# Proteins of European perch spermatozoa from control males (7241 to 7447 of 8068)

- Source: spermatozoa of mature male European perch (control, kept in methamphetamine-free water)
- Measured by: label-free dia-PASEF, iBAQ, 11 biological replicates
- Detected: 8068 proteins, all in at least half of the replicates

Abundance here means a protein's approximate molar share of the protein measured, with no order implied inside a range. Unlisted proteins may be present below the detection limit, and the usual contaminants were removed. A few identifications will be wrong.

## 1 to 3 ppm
Cadherin domain-containing protein (EPR50_G00003140); non-specific serine/threonine protein kinase (EPR50_G00006860); Microtubule-associated protein 1A (EPR50_G00008470); P-type domain-containing protein (EPR50_G00012530); Protein sidekick-1 (EPR50_G00013210); Methylcytosine dioxygenase TET (EPR50_G00018170); FH2 domain-containing protein (EPR50_G00019390); FMP27/BLTP2/Hobbit GFWDK motif-containing RBG unit domain-containing protein (EPR50_G00022280); Myosin motor domain-containing protein (EPR50_G00023750); Phosphoinositide phospholipase C (EPR50_G00024600); Protein NPAT C-terminal domain-containing protein (EPR50_G00027370); SCA7 domain-containing protein (EPR50_G00033940); DNA helicase (EPR50_G00034810); Bassoon presynaptic cytomatrix protein (EPR50_G00039050); Collagen alpha-1(VII) chain-like (EPR50_G00040080); Ig-like domain-containing protein (EPR50_G00041370); procollagen-proline 3-dioxygenase (EPR50_G00044840); Patatin-like phospholipase domain-containing protein 7 (EPR50_G00045940); Hamartin-like (EPR50_G00048710); acetyl-CoA carboxylase (EPR50_G00050320); AP complex subunit beta (EPR50_G00050770); Pikachurin (EPR50_G00051200); Sulfatase N-terminal domain-containing protein (EPR50_G00055850); CHAT domain-containing protein (EPR50_G00056440); C2H2-type domain-containing protein (EPR50_G00058210).
Mediator of DNA damage checkpoint protein 1 (EPR50_G00062670); DH domain-containing protein (EPR50_G00063300); RUN and SH3 domain-containing protein 1 (EPR50_G00064210); AAA+ ATPase domain-containing protein (EPR50_G00065920); CCR4-NOT transcription complex subunit 10 (EPR50_G00069680); C2H2-type domain-containing protein (EPR50_G00072240); Intraflagellar transport protein 122 homolog (EPR50_G00074610); Uncharacterized protein (EPR50_G00078690); Cadherin EGF LAG seven-pass G-type receptor 3 (EPR50_G00079050); BZIP domain-containing protein (EPR50_G00080970); Spermatogenesis-associated protein 2 PUB-like domain-containing protein (EPR50_G00082580); Hydrocephalus-inducing protein homolog (EPR50_G00084370); Transient receptor potential cation channel, subfamily M, member 1b (EPR50_G00088750); Inositol 1,4,5-trisphosphate receptor (EPR50_G00090450); Golgi apparatus protein 1 (EPR50_G00092290); AP-3 complex subunit delta domain-containing protein (EPR50_G00098350); C2H2-type domain-containing protein (EPR50_G00104240); MCF.2 cell line derived transforming sequence a (EPR50_G00106590); Cyclic nucleotide-binding domain-containing protein (EPR50_G00115460); Dedicator of cytokinesis protein 9 (EPR50_G00117770); LIM zinc-binding domain-containing protein (EPR50_G00118510); Ig-like domain-containing protein (EPR50_G00119240); receptor protein-tyrosine kinase (EPR50_G00119450); Voltage-dependent calcium channel alpha-1 subunit IQ domain-containing protein (EPR50_G00126100); MHD domain-containing protein (EPR50_G00128770).
LIM zinc-binding domain-containing protein (EPR50_G00129870); Laminin IV type A domain-containing protein (EPR50_G00132690); E3 ubiquitin-protein ligase CBL (EPR50_G00133680); Synaptotagmin-like protein 2 (EPR50_G00133750); Vacuolar protein sorting-associated protein 51 homolog (EPR50_G00135640); F-box domain-containing protein (EPR50_G00138910); SH3 and PX domain-containing protein 2B (EPR50_G00139870); Pre-mRNA-processing ATP-dependent RNA helicase PRP5 (EPR50_G00140180); ARID domain-containing protein (EPR50_G00141610); Thrombospondin-like N-terminal domain-containing protein (EPR50_G00150850); Protein 4.1 (EPR50_G00152380); Nucleosome-remodeling factor subunit BPTF-like (EPR50_G00153970); Glutamate receptor (EPR50_G00154200); SAM domain-containing protein (EPR50_G00157170); Rho GTPase-activating protein 23 (EPR50_G00160680); carnitine O-palmitoyltransferase (EPR50_G00162720); Glutamate receptor (EPR50_G00167470); Ankyrin-1-like (EPR50_G00167660); Mediator of RNA polymerase II transcription subunit 13 (EPR50_G00169350); MACPF domain-containing protein (EPR50_G00169650); C2H2-type domain-containing protein (EPR50_G00169800); DH domain-containing protein (EPR50_G00171190); Myb-like domain-containing protein (EPR50_G00171360); Actinin, alpha 2b (EPR50_G00180080); Chromatin-remodeling ATPase INO80 (EPR50_G00186630).
adenylate cyclase (EPR50_G00187150); Tubby C-terminal domain-containing protein (EPR50_G00188770); Tudor domain-containing protein (EPR50_G00191020); Protein fantom-like (EPR50_G00198370); Alpha-type protein kinase domain-containing protein (EPR50_G00199280); E3 ubiquitin-protein ligase (EPR50_G00201110); Beta/gamma crystallin Greek key domain-containing protein (EPR50_G00201960); Spectrin beta chain (EPR50_G00206990); LIM zinc-binding domain-containing protein (EPR50_G00213730); C2 domain-containing protein (EPR50_G00215700); Delphilin (EPR50_G00216260); DNA-dependent protein kinase catalytic subunit (EPR50_G00222490); Zinc finger homeobox protein 4 (EPR50_G00223210); Actin interacting protein 3-like C-terminal domain-containing protein (EPR50_G00225220); Vezatin (EPR50_G00229990); BED-type domain-containing protein (EPR50_G00232520); Large ribosomal subunit protein eL31 (EPR50_G00237730); B-block binding subunit of TFIIIC domain-containing protein (PFLUV_G00004270); Serine/threonine-protein kinase PLK (PFLUV_G00004430); non-specific serine/threonine protein kinase (PFLUV_G00009270); [heparan sulfate]-glucosamine N-sulfotransferase (PFLUV_G00009500); Catenin (cadherin-associated protein), delta 1 (PFLUV_G00013120); BTB domain-containing protein (PFLUV_G00013130); Anoctamin (PFLUV_G00015890); VLIG-type G domain-containing protein (PFLUV_G00022480).
B-cell lymphoma 9 beta-catenin binding domain-containing protein (PFLUV_G00026870); Tyrosine-protein kinase receptor (PFLUV_G00027000); Uncharacterized protein (PFLUV_G00030390); Dynein light intermediate chain (PFLUV_G00031280); PLAC domain-containing protein (PFLUV_G00035460); ADP-ribosylation factor GTPase-activating protein 2 (PFLUV_G00036820); VLIG-type G domain-containing protein (PFLUV_G00037000); procollagen-proline 3-dioxygenase (PFLUV_G00038870); separase (PFLUV_G00043310); Myosin motor domain-containing protein (PFLUV_G00044970); RNA-binding protein 5 (PFLUV_G00045620); Sema domain-containing protein (PFLUV_G00048230); DNA helicase (PFLUV_G00049400); DNA replication licensing factor MCM2 (PFLUV_G00049460); 10-formyltetrahydrofolate dehydrogenase (PFLUV_G00049980); protein-tyrosine-phosphatase (PFLUV_G00050650); UBA domain-containing protein (PFLUV_G00051920); HTH La-type RNA-binding domain-containing protein (PFLUV_G00059190); DH domain-containing protein (PFLUV_G00060650); Acylamino-acid-releasing enzyme (PFLUV_G00060950); Uncharacterized protein (PFLUV_G00066890); C2 domain-containing protein (PFLUV_G00069070); Aminopeptidase (PFLUV_G00069700); Acyl-CoA dehydrogenase/oxidase C-terminal domain-containing protein (PFLUV_G00069900); P/Homo B domain-containing protein (PFLUV_G00071000).
Groucho/TLE N-terminal Q-rich domain-containing protein (PFLUV_G00073400); EGF-like domain-containing protein (PFLUV_G00074120); FERM domain-containing protein (PFLUV_G00074160); snRNA-activating protein complex subunit 4 (PFLUV_G00077680); PP1-binding domain-containing protein (PFLUV_G00082990); [histone H3]-lysine(4) N-methyltransferase (PFLUV_G00083290); guanylate cyclase (PFLUV_G00090120); PHD-type domain-containing protein (PFLUV_G00092960); Spatacsin C-terminal domain-containing protein (PFLUV_G00093750); Cortactin-binding protein 2 (PFLUV_G00094630); non-specific serine/threonine protein kinase (PFLUV_G00094950); non-specific serine/threonine protein kinase (PFLUV_G00106220); PID domain-containing protein (PFLUV_G00106740); Calponin-homology (CH) domain-containing protein (PFLUV_G00106950); E3 ubiquitin-protein ligase UHRF1 (PFLUV_G00109090); BTB domain-containing protein (PFLUV_G00110280); Methyltransferase domain-containing protein (PFLUV_G00114440); Ubiquitinyl hydrolase 1 (PFLUV_G00114590); Protein furry homolog-like (PFLUV_G00115190); HECT-type E3 ubiquitin transferase (PFLUV_G00115760); VWFA domain-containing protein (PFLUV_G00117030); WW domain-containing protein (PFLUV_G00122510); Rho guanine nucleotide exchange factor 6 (PFLUV_G00124980); BTB domain-containing protein (PFLUV_G00125400); Cadherin domain-containing protein (PFLUV_G00125520).
AIG1-type G domain-containing protein (PFLUV_G00130360); Leucine-rich repeat-containing protein 16B-like (PFLUV_G00130960); Uncharacterized protein (PFLUV_G00132240); non-specific serine/threonine protein kinase (PFLUV_G00139550); Rho GTPase-activating protein 12 (PFLUV_G00140100); Tetratricopeptide repeat protein 21B (PFLUV_G00144560); UDP-glucose glycoprotein glucosyltransferase 2 (PFLUV_G00145430); C3H1-type domain-containing protein (PFLUV_G00148380); DNA-binding protein SATB (PFLUV_G00149520); Uncharacterized protein (PFLUV_G00150150); Anion exchange protein (PFLUV_G00157480); Histone-lysine N-methyltransferase (PFLUV_G00157820); Beta/gamma crystallin Greek key domain-containing protein (PFLUV_G00158050); Integrator complex subunit 8 (PFLUV_G00158950); E3 ubiquitin-protein ligase (PFLUV_G00165460); DNA-directed DNA polymerase family A palm domain-containing protein (PFLUV_G00166660); Poly [ADP-ribose] polymerase (PFLUV_G00167440); procollagen galactosyltransferase (PFLUV_G00178060); GEM-interacting protein (PFLUV_G00178070); C2 DOCK-type domain-containing protein (PFLUV_G00178500); RING-type E3 ubiquitin transferase (PFLUV_G00179740); Conserved oligomeric Golgi complex subunit 1 (PFLUV_G00182300); protein-serine/threonine phosphatase (PFLUV_G00190860); Neurexin 2 (PFLUV_G00192240); Down syndrome cell adhesion molecule a (PFLUV_G00195660).
Uncharacterized protein (PFLUV_G00199410); Alpha-type protein kinase domain-containing protein (PFLUV_G00202850); Intersectin-2 (PFLUV_G00212320); adenylate cyclase (PFLUV_G00213340); SAM and SH3 domain-containing protein 1 (PFLUV_G00213630); Calponin-homology (CH) domain-containing protein (PFLUV_G00215650); Kinesin motor domain-containing protein (PFLUV_G00218050); Cadherin-5 (PFLUV_G00220370); Rho-GAP domain-containing protein (PFLUV_G00221770); C2H2-type domain-containing protein (PFLUV_G00226650); Spermatogenesis-associated protein 2 PUB-like domain-containing protein (PFLUV_G00226990); SEC7 domain-containing protein (PFLUV_G00227840); SH3 domain-containing protein (PFLUV_G00230680); Phosphatidic acid phosphatase type 2/haloperoxidase domain-containing protein (PFLUV_G00231090); Intron-binding protein aquarius (PFLUV_G00232100); protein-tyrosine-phosphatase (PFLUV_G00232160); Rap-GAP domain-containing protein (PFLUV_G00235510); Rab3-GAP regulatory subunit N-terminal domain-containing protein (PFLUV_G00236740); BTB domain-containing protein (PFLUV_G00237230); BHLH domain-containing protein (PFLUV_G00237940); RING-type domain-containing protein (PFLUV_G00239160); BK channel (PFLUV_G00242580); Tudor domain-containing protein 1 (PFLUV_G00243240); RNA-binding region-containing protein 3 (PFLUV_G00253980); HP domain-containing protein (PFLUV_G00256340).
Extended synaptotagmin-2 (PFLUV_G00256890); R3H domain-containing protein (PFLUV_G00257380); G-protein coupled receptors family 2 profile 2 domain-containing protein (PFLUV_G00258280); DMAP1-binding domain-containing protein (PFLUV_G00258660); B30.2/SPRY domain-containing protein (PFLUV_G00262200); NACHT domain-containing protein (PFLUV_G00277290); Regulator of telomere elongation helicase 1 (RTEL1).